Title: Caenorhabditis elegans pyr-1 (Multifunctional protein pyr-1)

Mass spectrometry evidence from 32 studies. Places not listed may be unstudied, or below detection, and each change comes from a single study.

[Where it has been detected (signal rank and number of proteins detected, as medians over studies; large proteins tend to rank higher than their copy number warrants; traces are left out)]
• larva: #200 of 3300 (1 study)
• young adult: #200 of 3000 (4 studies, 18 to 450)
• dauer larva: #210 of 3100 (1 study)
• whole animal: #320 of 4700 (4 studies, 160 to 390)
• intestine: #240 of 2100 (1 study)
• embryo: #240 of 1900 (1 study)
• whole body: #640 of 5100 (9 studies, middle half 470 to 1200)
• L4 larva: #630 of 3800 (2 studies, 520 to 740)
• gonad: #580 of 2500 (1 study)
• whole organism: #1100 of 4100 (6 studies, 360 to 1700)
• gravid adult: #1100 of 3400 (1 study)
• adult worm: #880 of 2100 (1 study)

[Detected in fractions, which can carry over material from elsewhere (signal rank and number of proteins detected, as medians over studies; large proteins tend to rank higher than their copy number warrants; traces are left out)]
• whole animal, insoluble fraction: #170 of 3900 (1 study)
• L4 larva, mitochondria: #570 of 5900 (1 study)
• whole-animal lysate, insoluble fraction: #450 of 2700 (1 study)
• whole-animal lysate, soluble fraction: #590 of 4000 (1 study)
• whole animal, polysomes: #720 of 2900 (1 study)

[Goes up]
• added Sip1 vs no added chaperone [insoluble fraction of lysate from non-synchronized hsp-17 deletion Caenorhabditis elegans heated at 37 °C]: 2.3-fold (n=4)

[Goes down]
• adult day 10 vs adult day 1 [single whole adult Caenorhabditis elegans worms]: 3.4-fold (n=10)
• adult day 5 vs adult day 1 [single whole adult Caenorhabditis elegans worms]: 1.8-fold (n=11)
• adult day 10 vs adult day 5 [single whole adult Caenorhabditis elegans worms]: 1.9-fold (n=10)
• day 6 vs day 0, wild type [insoluble protein aggregates from Caenorhabditis elegans]: 2.1-fold (n=3)
• added Sip1 vs no added chaperone [soluble fraction of lysate from non-synchronized hsp-17 deletion Caenorhabditis elegans heated at 37 °C]: 2.1-fold (n=4)
• added Hsp16.2 vs no added chaperone [insoluble fraction of lysate from non-synchronized hsp-17 deletion Caenorhabditis elegans heated at 37 °C]: 1.6-fold (n=4)
• day 5 vs day 1 of adulthood, wild type [whole adult C. elegans worms]: 1.6-fold (n=4)
• day 15 vs day 1 of adulthood, wild type [whole adult C. elegans worms]: 1.7-fold (n=4)
• adult day 12 vs adult day 2, both control RNAi [whole adult Caenorhabditis elegans worms fed E. coli HT115]: 1.8-fold (n=5)
• 200 µg/mL silica nanoparticles vs water mock control [whole 4-day-old adult Caenorhabditis elegans EG1285 unc-47p::GFP GABAergic reporter worms]: 1.6-fold (n=6)
• cisplatin (300 ug/ml, 6 h) vs untreated [1-day-old adult Caenorhabditis elegans wild-type worms]: 1.4-fold (n=4)
• cisplatin (300 ug/ml, 6 h) vs untreated, in sek-1 mutants [1-day-old adult Caenorhabditis elegans sek-1 mutant worms]: 1.6-fold (n=4)

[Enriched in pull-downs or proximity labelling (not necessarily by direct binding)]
• anti-Lys48-linked polyubiquitin IP vs anti-FLAG control IP [immunoprecipitates from wild-type Caenorhabditis elegans at day 5 of adulthood]: 6.4-fold (n=3)
• GFP-SNA-1 anti-GFP pull-down vs control beads [immunoprecipitates from embryonic extract of Caenorhabditis elegans expressing GFP-tagged SNA-1]: quantified only in SNA-1 pull-down (n=3)
• GCN-1 pull-down vs N2 control [GFP-Trap pull-downs from Caenorhabditis elegans]: 3.6-fold (n=3)
• Hsp16.2 pull-down vs pre-immune serum control, at 37 °C [antiserum co-immunoprecipitations from lysate of mixed-stage Caenorhabditis elegans worms]: 2.6-fold (n=3)

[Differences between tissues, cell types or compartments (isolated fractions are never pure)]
• gonad vs intestine, single-worm tissue [Caenorhabditis elegans]: 4.3-fold lower (n=6)
• gonad vs intestine, tissue pooled from five worms [Caenorhabditis elegans]: 4-fold lower (n=4)
• gonad vs intestine [Caenorhabditis elegans]: 4.8-fold lower (n=3)